## ADD3, Gamma-adducin isoform b, Macaca mulatta

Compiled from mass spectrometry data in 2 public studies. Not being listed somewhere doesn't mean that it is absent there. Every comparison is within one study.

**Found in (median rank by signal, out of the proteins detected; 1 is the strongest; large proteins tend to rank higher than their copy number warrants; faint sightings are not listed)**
hippocampus | rank 530 of 5800 (1 study)
supramarginal gyrus | rank 590 of 6200 (1 study)
superior temporal gyrus | rank 610 of 6000 (1 study)
hypothalamus | rank 630 of 6100 (1 study)
kidney | rank 640 of 5900 (1 study)
frontal pole | rank 720 of 6000 (1 study)
lung | rank 890 of 6200 (1 study)
adrenal gland | rank 1000 of 7100 (1 study)
duodenum | rank 950 of 5900 (1 study)
stomach | rank 1000 of 6600 (1 study)
cecum | rank 1100 of 6500 (1 study)
ovary | rank 960 of 4400 (1 study)
thymus | rank 1200 of 6800 (1 study)
ileocecum | rank 1100 of 5300 (1 study)
dorsolateral prefrontal cortex | rank 560 of 1100 (1 study)
thyroid gland | rank 1300 of 5000 (1 study)
femoral artery | rank 1100 of 3500 (1 study)
carotid artery | rank 1300 of 4500 (1 study)
pancreas | rank 1500 of 5300 (1 study)
pituitary gland | rank 1700 of 7200 (1 study)
aortic arch | rank 1400 of 4800 (1 study)
uterus | rank 1500 of 4800 (1 study)
fallopian tube | rank 1700 of 6400 (1 study)
entorhinal cortex | rank 820 of 1300 (1 study)
heart | rank 1500 of 3300 (1 study)
skin of back | rank 1900 of 5300 (1 study)
facial skin | rank 1500 of 3400 (1 study)
femoral vein | rank 1500 of 3300 (1 study)
spleen | rank 2400 of 6400 (1 study)
liver | rank 3100 of 4900 (1 study)